# Small ribosomal subunit protein eS10B (rps1002), Schizosaccharomyces pombe

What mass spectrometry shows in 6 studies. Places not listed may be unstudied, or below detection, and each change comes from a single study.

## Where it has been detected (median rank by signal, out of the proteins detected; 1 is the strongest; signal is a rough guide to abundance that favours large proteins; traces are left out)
cultured cells; no. 260 of 1800 (4 studies, 100 to 320)

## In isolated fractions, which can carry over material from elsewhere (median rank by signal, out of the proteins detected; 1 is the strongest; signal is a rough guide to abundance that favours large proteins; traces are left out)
cultured cells, culture medium; no. 53 of 2800 (1 study)

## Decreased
Schizosaccharomyces pombe whole-cell lysates | phosphate-free medium for 4 h vs before starvation | 1.4-fold
Schizosaccharomyces pombe whole-cell lysates | phosphate-free medium for 8 h vs before starvation | 2.8-fold
Schizosaccharomyces pombe whole-cell lysates | phosphate-free medium for 12 h vs before starvation | 3.6-fold
Schizosaccharomyces pombe whole-cell lysates | phosphate-free medium for 24 h vs before starvation | 4.9-fold
culture medium of Schizosaccharomyces pombe cells grown in defined synthetic medium for 12 h | phosphate starvation for 12 h vs phosphate-replete medium | 1.6-fold (n=3)